# Protein abundance in human hCMEC/D3 brain endothelial cells cultured at 5 kPa oxygen [1-462 of 3234]

hCMEC/D3 is an immortalized human cerebral microvascular endothelial cell line, widely used as an in vitro model of the blood–brain barrier. These cells were grown without drug treatment at 5 kPa O2, an oxygen tension close to what brain tissue sees in the body, rather than the roughly 18 kPa of a standard incubator. Whole-cell lysates were analysed by label-free data-independent mass spectrometry.

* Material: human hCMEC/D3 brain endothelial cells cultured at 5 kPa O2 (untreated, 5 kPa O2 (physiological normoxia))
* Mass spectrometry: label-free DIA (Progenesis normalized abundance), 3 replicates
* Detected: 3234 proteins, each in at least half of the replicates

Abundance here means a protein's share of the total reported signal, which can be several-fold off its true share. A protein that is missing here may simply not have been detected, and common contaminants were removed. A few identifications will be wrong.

Gene	Name	Amount (%)
VIM	Vimentin	1.4
H4C1	Histone H4	1.1
MYOF	Myoferlin	0.77
CALM2/CALM1	Calmodulin-2	0.61
H2AZ2/H2AZ1	Histone H2A.V	0.6
PFN1	Profilin-1	0.6
MYH9	Myosin-9	0.58
LDHA	L-lactate dehydrogenase A chain	0.55
LGALS1	Galectin-1	0.54
ATP5F1B	ATP synthase F(1) complex subunit beta, mitochondrial	0.49
RTN4	Reticulon-4	0.46
HNRNPA1/HNRNPA1L3	Heterogeneous nuclear ribonucleoprotein A1	0.45
HSPA5	Endoplasmic reticulum chaperone BiP	0.43
RPL4	Large ribosomal subunit protein uL4	0.42
GAPDH	Glyceraldehyde-3-phosphate dehydrogenase	0.41
LDHB	L-lactate dehydrogenase B chain	0.4
ACTN4	Alpha-actinin-4	0.39
HSP90AB1	Heat shock protein HSP 90-beta	0.39
FLNA	Filamin-A	0.38
H2AC20/H2AC4/H2AC11/…	Histone H2A type 2-C	0.38
RPN1	Dolichyl-diphosphooligosaccharide--protein glycosyltransferase subunit 1	0.37
HNRNPC	Heterogeneous nuclear ribonucleoprotein C	0.34
ANXA1	Annexin A1	0.34
ATP5F1A	ATP synthase F(1) complex subunit alpha, mitochondrial	0.33
TKT	Transketolase	0.31
ALDOA	Fructose-bisphosphate aldolase A	0.31
H2AC21	Histone H2A type 2-B	0.31
CANX	Calnexin	0.31
PDIA3	Protein disulfide-isomerase A3	0.31
YWHAZ	14-3-3 protein zeta/delta	0.3
HNRNPA2B1	Heterogeneous nuclear ribonucleoproteins A2/B1	0.3
CFL1	Cofilin-1	0.29
PTBP1	Polypyrimidine tract-binding protein 1	0.29
MSN	Moesin	0.29
RPLP0	Large ribosomal subunit protein uL10	0.28
QARS1	Glutamine--tRNA ligase	0.27
PRDX1	Peroxiredoxin-1	0.27
RPS6	Small ribosomal subunit protein eS6	0.25
ANXA5	Annexin A5	0.24
IQGAP1	Ras GTPase-activating-like protein IQGAP1	0.24
TGM2	Protein-glutamine gamma-glutamyltransferase 2	0.24
ALG1	Chitobiosyldiphosphodolichol beta-mannosyltransferase	0.23
RPS3	Small ribosomal subunit protein uS3	0.23
ACTN1	Alpha-actinin-1	0.23
SERPINH1	Serpin H1	0.23
NUP133	Nuclear pore complex protein Nup133	0.23
CLTC	Clathrin heavy chain 1	0.23
TAGLN2/TAGLN3	Transgelin-2	0.22
ITGB1	Integrin beta-1	0.22
YWHAB	14-3-3 protein beta/alpha	0.22
HSP90B1	Endoplasmin	0.22
HSPA9	Stress-70 protein, mitochondrial	0.21
FLNB	Filamin-B	0.21
ENO1	Alpha-enolase	0.21
RPSA/RPSA2	Small ribosomal subunit protein uS2	0.21
VDAC1	Non-selective voltage-gated ion channel VDAC1	0.21
RPS13	Small ribosomal subunit protein uS15	0.2
EEF2	Elongation factor 2	0.2
GGT5	Glutathione hydrolase 5 proenzyme	0.2
SND1	Staphylococcal nuclease domain-containing protein 1	0.2
HSP90AA1	Heat shock protein HSP 90-alpha	0.2
CCT7	T-complex protein 1 subunit eta	0.2
P4HB	Protein disulfide-isomerase	0.19
DHX9	ATP-dependent RNA helicase A	0.19
CEP128	Centrosomal protein of 128 kDa	0.19
PLEC	Plectin	0.19
EIF4A1	Eukaryotic initiation factor 4A-I	0.19
VCL	Vinculin	0.19
C1QBP	Complement component 1 Q subcomponent-binding protein, mitochondrial	0.19
RPS8	Small ribosomal subunit protein eS8	0.18
RPS9	Small ribosomal subunit protein uS4	0.18
CAVIN1	Caveolae-associated protein 1	0.18
ATP1A1	Sodium/potassium-transporting ATPase subunit alpha-1	0.18
MX1	Interferon-induced GTP-binding protein Mx1	0.18
S100A11	Protein S100-A11	0.18
CYB5R3	NADH-cytochrome b5 reductase	0.18
PKM	Pyruvate kinase PKM	0.18
NVL	Nuclear valosin-containing protein-like	0.17
RPL27	Large ribosomal subunit protein eL27	0.17
RPS3A	Small ribosomal subunit protein eS1	0.17
CAP1	Adenylyl cyclase-associated protein 1	0.17
PFKP	ATP-dependent 6-phosphofructokinase, platelet type	0.17
CLIC1	Chloride intracellular channel protein 1	0.17
CEP131	Centrosomal protein of 131 kDa	0.17
CYB5B	Cytochrome b5 type B	0.17
TCP1	T-complex protein 1 subunit alpha	0.17
RPS16	Small ribosomal subunit protein uS9	0.16
RPS4X/RPS4Y1/RPS4Y2	Small ribosomal subunit protein eS4, X isoform	0.16
PRDX6	Peroxiredoxin-6	0.16
VDAC2	Non-selective voltage-gated ion channel VDAC2	0.16
KRT18	Keratin, type I cytoskeletal 18	0.16
CD9	CD9 antigen	0.16
RPL3	Large ribosomal subunit protein uL3	0.16
PGRMC2	Membrane-associated progesterone receptor component 2	0.16
HNRNPM	Heterogeneous nuclear ribonucleoprotein M	0.16
CCT8	T-complex protein 1 subunit theta	0.16
PGAM1	Phosphoglycerate mutase 1	0.16
CCT3	T-complex protein 1 subunit gamma	0.16
GANAB	Neutral alpha-glucosidase AB	0.16
HSPA1A/HSPA1B	Heat shock 70 kDa protein 1A	0.16
ILF2	Interleukin enhancer-binding factor 2	0.16
STOM	Stomatin	0.16
SFPQ	Splicing factor, proline- and glutamine-rich	0.15
PSME1	Proteasome activator complex subunit 1	0.15
ERP29	Endoplasmic reticulum resident protein 29	0.15
PARP1	Poly [ADP-ribose] polymerase 1	0.15
VAT1	Synaptic vesicle membrane protein VAT-1 homolog	0.15
RPS2	Small ribosomal subunit protein uS5	0.15
PRDX5	Peroxiredoxin-5, mitochondrial	0.15
XRCC5	X-ray repair cross-complementing protein 5	0.15
RPL27A	Large ribosomal subunit protein uL15	0.15
RBMX/RBMXL1	RNA-binding motif protein, X chromosome	0.15
YWHAQ	14-3-3 protein theta	0.14
AKAP12	A-kinase anchor protein 12	0.14
UBA1	Ubiquitin-like modifier-activating enzyme 1	0.14
EIF3A	Eukaryotic translation initiation factor 3 subunit A	0.14
ARHGDIB	Rho GDP-dissociation inhibitor 2	0.14
ARF3	ADP-ribosylation factor 3	0.14
NCKAP1	Nck-associated protein 1	0.14
CHUK	Inhibitor of nuclear factor kappa-B kinase subunit alpha	0.14
EZR	Ezrin	0.14
TLN1	Talin-1	0.14
MDH2	Malate dehydrogenase, mitochondrial	0.14
PTCH1	Protein patched homolog 1	0.14
PRDX3	Thioredoxin-dependent peroxide reductase, mitochondrial	0.14
MATR3	Matrin-3	0.14
ZFYVE26	Zinc finger FYVE domain-containing protein 26	0.14
HADHA	Trifunctional enzyme subunit alpha, mitochondrial	0.13
EEF1B2	Elongation factor 1-beta	0.13
BASP1	Brain acid soluble protein 1	0.13
XRCC6	X-ray repair cross-complementing protein 6	0.13
TUBB6	Tubulin beta-6 chain	0.13
PPP2R1A	Serine/threonine-protein phosphatase 2A 65 kDa regulatory subunit A alpha isoform	0.13
RPL8	Large ribosomal subunit protein uL2	0.13
ACLY	ATP-citrate synthase	0.13
ATP5MK	ATP synthase F(0) complex subunit k, mitochondrial	0.13
FAU	Ubiquitin-like FUBI-ribosomal protein eS30 fusion protein	0.13
ANPEP	Aminopeptidase N	0.13
ARHGDIA	Rho GDP-dissociation inhibitor 1	0.13
DDOST	Dolichyl-diphosphooligosaccharide--protein glycosyltransferase 48 kDa subunit	0.13
SEC22B	Vesicle-trafficking protein SEC22b	0.13
NDRG1	Protein NDRG1	0.13
GPATCH2L	G patch domain-containing protein 2-like	0.13
KPNB1	Importin subunit beta-1	0.13
CLTCL1	Clathrin heavy chain 2	0.13
LMNB1	Lamin-B1	0.13
PA2G4	Proliferation-associated protein 2G4	0.12
RACK1	Small ribosomal subunit protein RACK1	0.12
RPN2	Dolichyl-diphosphooligosaccharide--protein glycosyltransferase subunit 2	0.12
MFF	Mitochondrial fission factor	0.12
CLIC4	Chloride intracellular channel protein 4	0.12
SLC25A6	ADP/ATP translocase 3	0.12
GOT2	Aspartate aminotransferase, mitochondrial	0.12
TPI1	Triosephosphate isomerase	0.12
AKR1B1	Aldo-keto reductase family 1 member B1	0.12
PDIA6	Protein disulfide-isomerase A6	0.12
CAV1	Caveolin-1	0.12
ILF3	Interleukin enhancer-binding factor 3	0.12
PDLIM1	PDZ and LIM domain protein 1	0.12
RPL10A	Large ribosomal subunit protein uL1	0.12
NLE1	Notchless protein homolog 1	0.12
PHB1	Prohibitin 1	0.12
H3C1	Histone H3.1	0.12
CCDC178	Coiled-coil domain-containing protein 178	0.12
SRP68	Signal recognition particle subunit SRP68	0.12
ARHGAP39	Rho GTPase-activating protein 39	0.12
FUS	RNA-binding protein FUS	0.12
RUFY3	Protein RUFY3	0.12
SART1	U4/U6.U5 tri-snRNP-associated protein 1	0.11
RPL17	Large ribosomal subunit protein uL22	0.11
RPS14	Small ribosomal subunit protein uS11	0.11
PHB2	Prohibitin-2	0.11
SOD1	Superoxide dismutase [Cu-Zn]	0.11
RPS25	Small ribosomal subunit protein eS25	0.11
WDR1	WD repeat-containing protein 1	0.11
RPL24	Large ribosomal subunit protein eL24	0.11
HSD17B12	Very-long-chain 3-oxoacyl-CoA reductase	0.11
H2AX/H2AC1	Histone H2AX	0.11
SYTL2	Synaptotagmin-like protein 2	0.11
RPL35	Large ribosomal subunit protein uL29	0.11
STIP1	Stress-induced-phosphoprotein 1	0.11
RPS19	Small ribosomal subunit protein eS19	0.11
FER	Tyrosine-protein kinase Fer	0.11
SUMO3/SUMO2/SUMO4	Small ubiquitin-related modifier 3	0.11
ACO1	Cytoplasmic aconitate hydratase	0.11
DARS1	Aspartate--tRNA ligase, cytoplasmic	0.1
HSD17B10	3-hydroxyacyl-CoA dehydrogenase type-2	0.1
RPL14	Large ribosomal subunit protein eL14	0.1
G3BP1	Ras GTPase-activating protein-binding protein 1	0.1
CALD1	Caldesmon	0.1
PDIA4	Protein disulfide-isomerase A4	0.1
RPL23	Large ribosomal subunit protein uL14	0.1
EMD	Emerin	0.1
CSE1L	Exportin-2	0.1
NOMO3	BOS complex subunit NOMO3	0.1
PRDX2	Peroxiredoxin-2	0.1
PGK1	Phosphoglycerate kinase 1	0.1
HNRNPL	Heterogeneous nuclear ribonucleoprotein L	0.1
TPD52L2	Tumor protein D54	0.1
RPL31	Large ribosomal subunit protein eL31	0.1
MACROH2A1	Core histone macro-H2A.1	0.1
ADARB1	Double-stranded RNA-specific editase 1	0.1
RPL7A	Large ribosomal subunit protein eL8	0.1
RANBP1	Ran-specific GTPase-activating protein	0.099
GDI2	Rab GDP dissociation inhibitor beta	0.099
TUFM	Elongation factor Tu, mitochondrial	0.099
CCDC47	PAT complex subunit CCDC47	0.099
SLC25A31	ADP/ATP translocase 4	0.099
HNRNPUL1	Heterogeneous nuclear ribonucleoprotein U-like protein 1	0.098
U2AF2	Splicing factor U2AF 65 kDa subunit	0.098
HSPD1	60 kDa heat shock protein, mitochondrial	0.097
SPTBN1	Spectrin beta chain, non-erythrocytic 1	0.097
HNRNPA3	Heterogeneous nuclear ribonucleoprotein A3	0.096
PRKDC	non-specific serine/threonine protein kinase	0.096
HNRNPA0	Heterogeneous nuclear ribonucleoprotein A0	0.095
PLS3	Plastin-3	0.095
ANXA6	Annexin A6	0.095
STAT1	Signal transducer and activator of transcription 1-alpha/beta	0.095
RPL22	Large ribosomal subunit protein eL22	0.094
CCT6A	T-complex protein 1 subunit zeta	0.094
HM13	Signal peptide peptidase	0.093
ATP5PD	ATP synthase peripheral stalk subunit d, mitochondrial	0.093
RPL18	Large ribosomal subunit protein eL18	0.093
MCM2	DNA replication licensing factor MCM2	0.093
GCN1	Stalled ribosome sensor GCN1	0.092
MCM7	DNA replication licensing factor MCM7	0.092
RPL6	Large ribosomal subunit protein eL6	0.091
SAMHD1	Deoxynucleoside triphosphate triphosphohydrolase SAMHD1	0.091
HACD3	Very-long-chain (3R)-3-hydroxyacyl-CoA dehydratase 3	0.09
HNRNPUL2	Heterogeneous nuclear ribonucleoprotein U-like protein 2	0.089
RALY	RNA-binding protein Raly	0.089
RPS15A	Small ribosomal subunit protein uS8	0.089
RPS17	Small ribosomal subunit protein eS17	0.088
HNRNPU	Heterogeneous nuclear ribonucleoprotein U	0.088
KHDRBS1	KH domain-containing, RNA-binding, signal transduction-associated protein 1	0.088
RPL13A/RPL13AP3	Large ribosomal subunit protein uL13	0.088
ATP6V0C	V-type proton ATPase 16 kDa proteolipid subunit c	0.088
EEF1G	Elongation factor 1-gamma	0.088
TJP2	Tight junction protein 2	0.088
EIF3I	Eukaryotic translation initiation factor 3 subunit I	0.088
MVP	Major vault protein	0.086
H2BC12/H2BK1/H2BC12L/…	Histone H2B type 1-K	0.086
RPLP2	Large ribosomal subunit protein P2	0.086
LRRC59	Leucine-rich repeat-containing protein 59	0.085
KAT6A	Histone acetyltransferase KAT6A	0.085
AARS1	Alanine--tRNA ligase, cytoplasmic	0.085
DNAJC13	DnaJ homolog subfamily C member 13	0.084
HDGF	Hepatoma-derived growth factor	0.084
EEF1A1	Elongation factor 1-alpha 1	0.084
SPTAN1	Spectrin alpha chain, non-erythrocytic 1	0.083
MYO1C	Unconventional myosin-Ic	0.083
ALDH7A1	Alpha-aminoadipic semialdehyde dehydrogenase	0.082
PCBP1/PCBP4	Poly(rC)-binding protein 1	0.082
PPIB	Peptidyl-prolyl cis-trans isomerase B	0.082
MARCKS	Myristoylated alanine-rich C-kinase substrate	0.082
AHCY	Adenosylhomocysteinase	0.082
RPS27A	Ubiquitin-ribosomal protein eS31 fusion protein	0.081
CCT4	T-complex protein 1 subunit delta	0.081
CHD8	Chromodomain-helicase-DNA-binding protein 8	0.081
FLNC	Filamin-C	0.081
ZC3H14	Zinc finger CCCH domain-containing protein 14	0.081
ASPM	Assembly factor for spindle microtubules	0.08
GSTP1	Glutathione S-transferase P	0.08
VCP	Transitional endoplasmic reticulum ATPase	0.08
ISG15	Ubiquitin-like protein ISG15	0.08
PPIA/PPIAL4H/PPIAL4C/…	Peptidyl-prolyl cis-trans isomerase A	0.08
PRPF6	Pre-mRNA-processing factor 6	0.08
NACA/NACA4P	Nascent polypeptide-associated complex subunit alpha, muscle-specific form	0.08
HNRNPH3	Heterogeneous nuclear ribonucleoprotein H3	0.079
CKAP4	Cytoskeleton-associated protein 4	0.079
GPI	Glucose-6-phosphate isomerase	0.079
FBL	rRNA 2'-O-methyltransferase fibrillarin	0.079
HADHB	Trifunctional enzyme subunit beta, mitochondrial	0.078
PRKCSH	Glucosidase 2 subunit beta	0.078
CAPZA1	F-actin-capping protein subunit alpha-1	0.078
SLC25A5	ADP/ATP translocase 2	0.078
SSR4	Translocon-associated protein subunit delta	0.078
MGST3	Glutathione S-transferase 3, mitochondrial	0.078
NARS1	Asparagine--tRNA ligase, cytoplasmic	0.077
UFL1	E3 UFM1-protein ligase 1	0.077
PCMT1	Protein-L-isoaspartate(D-aspartate) O-methyltransferase	0.077
TOP1	DNA topoisomerase 1	0.077
APMAP	Adipocyte plasma membrane-associated protein	0.077
ANXA4	Annexin A4	0.077
EHD4	EH domain-containing protein 4	0.076
CCT2	T-complex protein 1 subunit beta	0.076
CALU	Calumenin	0.076
UQCRC2	Cytochrome b-c1 complex subunit 2, mitochondrial	0.075
ATP5PO	ATP synthase peripheral stalk subunit OSCP, mitochondrial	0.075
CS	Citrate synthase, mitochondrial	0.075
ZNF618	Zinc finger protein 618	0.075
CAPN2/CAPN8	Calpain-2 catalytic subunit	0.075
SRSF7	Serine/arginine-rich splicing factor 7	0.075
DNAJA1	DnaJ homolog subfamily A member 1	0.074
APOL4	Apolipoprotein L4	0.074
DDX53	Probable ATP-dependent RNA helicase DDX53	0.074
G6PD	Glucose-6-phosphate 1-dehydrogenase	0.074
WDR18	WD repeat-containing protein 18	0.074
CSTB	Cystatin-B	0.074
SEPTIN2	Septin-2	0.074
VWA3A	von Willebrand factor A domain-containing protein 3A	0.073
MOGS	Mannosyl-oligosaccharide glucosidase	0.073
MAP1B	Microtubule-associated protein 1B	0.073
FDXACB1	Ferredoxin-fold anticodon-binding domain-containing protein 1	0.073
SSRP1	FACT complex subunit SSRP1	0.073
HLA-A	HLA class I histocompatibility antigen, A alpha chain	0.073
ITGAV	Integrin alpha-V	0.073
MICU2	Calcium uptake protein 2, mitochondrial	0.072
HNRNPDL	Heterogeneous nuclear ribonucleoprotein D-like	0.072
RPL32	Large ribosomal subunit protein eL32	0.072
SDCCAG8	Serologically defined colon cancer antigen 8	0.072
RPS12	Small ribosomal subunit protein eS12	0.072
RPL29	Large ribosomal subunit protein eL29	0.072
LAP3	Cytosol aminopeptidase	0.071
CD48	CD48 molecule	0.071
NOP56	Nucleolar protein 56	0.071
BZW2	eIF5-mimic protein 1	0.071
CHID1	Chitinase domain-containing protein 1	0.071
NF1	Neurofibromin	0.071
ATP2A2	Sarcoplasmic/endoplasmic reticulum calcium ATPase 2	0.071
NAMPT	Nicotinamide phosphoribosyltransferase	0.071
FH	Fumarate hydratase, mitochondrial	0.071
PSMA6	Proteasome subunit alpha type-6	0.071
ARF4	ADP-ribosylation factor 4	0.07
METTL3	N(6)-adenosine-methyltransferase catalytic subunit METTL3	0.07
PSMA5	Proteasome subunit alpha type-5	0.07
RPS18	Small ribosomal subunit protein uS13	0.07
LMNB2	Lamin-B2	0.069
RUNX2/RUNX3	Runt-related transcription factor 2	0.069
NAA10	N-alpha-acetyltransferase 10	0.069
GSN	Gelsolin	0.069
DKC1	H/ACA ribonucleoprotein complex subunit DKC1	0.068
RBM14	RNA-binding protein 14	0.068
MT-CO2	Cytochrome c oxidase subunit 2	0.068
ANXA2	Annexin A2	0.068
SULT1C4	Sulfotransferase 1C4	0.068
TRIM28	Transcription intermediary factor 1-beta	0.068
YWHAE	14-3-3 protein epsilon	0.068
SUPT16H	FACT complex subunit SPT16	0.068
CYCS	Cytochrome c	0.068
GSTO1	Glutathione S-transferase omega-1	0.067
SCCPDH	Saccharopine dehydrogenase-like oxidoreductase	0.067
STX12	Syntaxin-12	0.067
EIF4H	Eukaryotic translation initiation factor 4H	0.066
PDS5B	Sister chromatid cohesion protein PDS5 homolog B	0.066
EPRS1	Bifunctional glutamate/proline--tRNA ligase	0.066
PSMA7/PSMA8	Proteasome subunit alpha type-7	0.066
ATP1B3	Sodium/potassium-transporting ATPase subunit beta-3	0.066
CAVIN2	Caveolae-associated protein 2	0.066
GPR179	Probable G-protein coupled receptor 179	0.065
OFD1	Centriole and centriolar satellite protein OFD1	0.065
CALR	Calreticulin	0.065
SSBP1	Single-stranded DNA-binding protein, mitochondrial	0.065
TIAM1	Rho guanine nucleotide exchange factor TIAM1	0.065
CHD3	Chromodomain-helicase-DNA-binding protein 3	0.065
NANS	N-acetylneuraminate-9-phosphate synthase	0.065
GLUD1	Glutamate dehydrogenase 1, mitochondrial	0.065
SMARCA5	SWI/SNF-related matrix-associated actin-dependent regulator of chromatin subfamily A member 5	0.065
MYO1B	Unconventional myosin-Ib	0.065
STOML2	Stomatin-like protein 2, mitochondrial	0.065
SRSF1	Serine/arginine-rich splicing factor 1	0.064
RPL26/RPL26L1	Large ribosomal subunit protein uL24	0.064
PSMD4	26S proteasome non-ATPase regulatory subunit 4	0.064
PRPF19	Pre-mRNA-processing factor 19	0.064
SF3B3	Splicing factor 3B subunit 3	0.064
COX5B	Cytochrome c oxidase subunit 5B, mitochondrial	0.064
GADD45GIP1	Large ribosomal subunit protein mL64	0.063
MROH8	Maestro heat like repeat family member 8	0.063
C3orf20	Uncharacterized protein C3orf20	0.063
MICALL1	MICAL-like protein 1	0.063
ACTR3/ACTR3C	Actin-related protein 3	0.063
CNDP2	Cytosolic non-specific dipeptidase	0.062
DDX17	Probable ATP-dependent RNA helicase DDX17	0.062
TMED10	Transmembrane emp24 domain-containing protein 10	0.061
PARP4	Protein mono-ADP-ribosyltransferase PARP4	0.061
CD99	CD99 antigen	0.061
UBA2	SUMO-activating enzyme subunit 2	0.061
CDC6	Cell division control protein 6 homolog	0.061
B2M	Beta-2-microglobulin	0.061
PCNT	Pericentrin	0.061
PSMB4	Proteasome subunit beta type-4	0.061
PDCD6IP	Programmed cell death 6-interacting protein	0.061
GOLGA2	Golgin subfamily A member 2	0.061
RGS4	Regulator of G-protein signaling 4	0.06
NOP58	Nucleolar protein 58	0.06
SNRNP70	U1 small nuclear ribonucleoprotein 70 kDa	0.06
FEN1	Flap endonuclease 1	0.06
IL6R	Interleukin-6 receptor subunit alpha	0.06
C2CD3	C2 domain-containing protein 3	0.06
EIF4A2	Eukaryotic initiation factor 4A-II	0.06
UAP1	UDP-N-acetylhexosamine pyrophosphorylase	0.06
NUMA1	Nuclear mitotic apparatus protein 1	0.06
RCN1	Reticulocalbin-1	0.06
RO60	RNA-binding protein RO60	0.06
ALCAM	CD166 antigen	0.06
ACOT7	Cytosolic acyl coenzyme A thioester hydrolase	0.06
RLIG1	RNA ligase 1	0.06
MYBL2	Myb-related protein B	0.06
NUDC	Nuclear migration protein nudC	0.06
CAPG	Macrophage-capping protein	0.06
CCT5	T-complex protein 1 subunit epsilon	0.059
NDUFS3	NADH dehydrogenase [ubiquinone] iron-sulfur protein 3, mitochondrial	0.059
DEK	Protein DEK	0.059
PFKFB3	6-phosphofructo-2-kinase/fructose-2,6-bisphosphatase 3	0.059
ABCE1	ATP-binding cassette sub-family E member 1	0.059
LAMA3	Laminin subunit alpha-3	0.059
LRRFIP2	Leucine-rich repeat flightless-interacting protein 2	0.059
UGGT1	UDP-glucose:glycoprotein glucosyltransferase 1	0.059
PSME2	Proteasome activator complex subunit 2	0.058
COPA	Coatomer subunit alpha	0.058
CCDC38	Coiled-coil domain-containing protein 38	0.058
SHMT2	Serine hydroxymethyltransferase, mitochondrial	0.058
RRM1	Ribonucleoside-diphosphate reductase large subunit	0.058
KPNA2	Importin subunit alpha-1	0.058
RTCB	RNA-splicing ligase RtcB homolog	0.058
RRBP1	Ribosome-binding protein 1	0.058
ITM2C	Integral membrane protein 2C	0.058
YARS1	Tyrosine--tRNA ligase, cytoplasmic	0.058
SP100	Nuclear autoantigen Sp-100	0.058
MDH1	Malate dehydrogenase, cytoplasmic	0.057
RPS11	Small ribosomal subunit protein uS17	0.057
RUVBL1	RuvB-like 1	0.057
TNPO1	Transportin-1	0.057
FDPS	Farnesyl pyrophosphate synthase	0.057
CSRP1	Cysteine and glycine-rich protein 1	0.057
TNKS1BP1	182 kDa tankyrase-1-binding protein	0.057
CENPE	Centromere-associated protein E	0.057
GPD2	Glycerol-3-phosphate dehydrogenase, mitochondrial	0.056
OGDH	2-oxoglutarate dehydrogenase complex component E1	0.056
DDX5	Probable ATP-dependent RNA helicase DDX5	0.056
RMDN3	Regulator of microtubule dynamics protein 3	0.056
TRIP12	E3 ubiquitin-protein ligase TRIP12	0.056
AHSA1	Activator of 90 kDa heat shock protein ATPase homolog 1	0.056
CTNNA1	Catenin alpha-1	0.056
HP1BP3	Heterochromatin protein 1-binding protein 3	0.056
SNRNP200	U5 small nuclear ribonucleoprotein 200 kDa helicase	0.056
CUL1	Cullin-1	0.056
TPM4	Tropomyosin alpha-4 chain	0.055
MRPS18B	Small ribosomal subunit protein mS40	0.055
RUVBL2	RuvB-like 2	0.055
CKAP5	Cytoskeleton-associated protein 5	0.055
SORBS2	Sorbin and SH3 domain containing 2	0.055
SPAG9	C-Jun-amino-terminal kinase-interacting protein 4	0.055
MCAM	Cell surface glycoprotein MUC18	0.055
CNN3	Calponin-3	0.055
RRAS	Ras-related protein R-Ras	0.055
IKBIP	Inhibitor of nuclear factor kappa-B kinase-interacting protein	0.055
RAD23B	UV excision repair protein RAD23 homolog B	0.054
MME	Neprilysin	0.054
COX4I1	Cytochrome c oxidase subunit 4 isoform 1, mitochondrial	0.054
WASHC4	WASH complex subunit 4	0.054
CDK1	Cyclin-dependent kinase 1	0.054
IGF2BP2	Insulin-like growth factor 2 mRNA-binding protein 2	0.054
NNMT	Nicotinamide N-methyltransferase	0.054
PSMD3	26S proteasome non-ATPase regulatory subunit 3	0.054
COPB2	Coatomer subunit beta'	0.054
FKBP5	Peptidyl-prolyl cis-trans isomerase FKBP5	0.054
ANKRD11	Ankyrin repeat domain-containing protein 11	0.054
TBC1D22A	TBC1 domain family member 22A	0.054
TXNDC5	Thioredoxin domain-containing protein 5	0.054
LGALS3BP	Galectin-3-binding protein	0.054
SOBP	Sine oculis-binding protein homolog	0.054

Vimentin heads the list, and other cytoskeletal and motility proteins also rank high: non-muscle myosin-9, profilin-1, alpha-actinin-4, filamin-A, moesin and cofilin. Myoferlin, galectin-1 and annexins A1 and A5 are typical of cultured endothelial cells. Both lactate dehydrogenase chains and other glycolytic enzymes such as GAPDH and aldolase A are also prominent, which fits the glycolytic metabolism of cultured endothelium.